## GHITM (Growth hormone inducible transmembrane protein) in Bos taurus [Q3SZK3]

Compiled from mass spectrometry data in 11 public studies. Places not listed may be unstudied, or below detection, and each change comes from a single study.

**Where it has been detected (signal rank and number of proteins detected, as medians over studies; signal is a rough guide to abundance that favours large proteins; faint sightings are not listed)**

sperm: #320 of 1700 (3 studies, 250 to 500)
myoblasts: #890 of 4800 (1 study)
kidney: #1200 of 5200 (1 study)
blastocyst: #1100 of 2300 (1 study)
granulosa cells: #1700 of 4100 (1 study)
rumen epithelium: #1900 of 3000 (1 study)
arcuate nucleus: #2600 of 4300 (1 study)

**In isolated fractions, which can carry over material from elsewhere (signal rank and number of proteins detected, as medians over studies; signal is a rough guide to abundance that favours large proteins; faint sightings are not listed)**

heart, mitochondria: #160 of 3500 (1 study)
rod outer segments, membranes: #760 of 2900 (1 study)